# PRCC (Uncharacterized protein), Gallus gallus [A0A1D5PXQ6]

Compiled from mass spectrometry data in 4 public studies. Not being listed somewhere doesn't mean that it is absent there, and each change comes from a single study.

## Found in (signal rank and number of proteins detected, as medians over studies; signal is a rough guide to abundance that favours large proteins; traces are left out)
chondrogenic micromass culture — no. 3200 of 5900 (1 study)
brain — no. 3600 of 6300 (1 study)

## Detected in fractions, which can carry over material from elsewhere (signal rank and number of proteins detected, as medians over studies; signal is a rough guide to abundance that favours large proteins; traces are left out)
DT40 cells, chromatin — no. 1200 of 4200 (1 study)

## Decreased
chondrogenic micromass cultures from chicken embryonic limb bud chondroprogenitor cells; day 15 vs day 1 of chondrogenic culture: quantified only in Day 1 (n=3)
chondrogenic micromass cultures from chicken embryonic limb bud chondroprogenitor cells; day 6 vs day 1 of chondrogenic culture: quantified only in Day 1 (n=3)

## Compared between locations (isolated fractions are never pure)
Gallus gallus embryo cells; migrasomes (collagen) vs cell body: 2.9× lower (n=3)
Gallus gallus embryo cells; migrasomes (trypsin) vs cell body: 3.1× lower (n=2)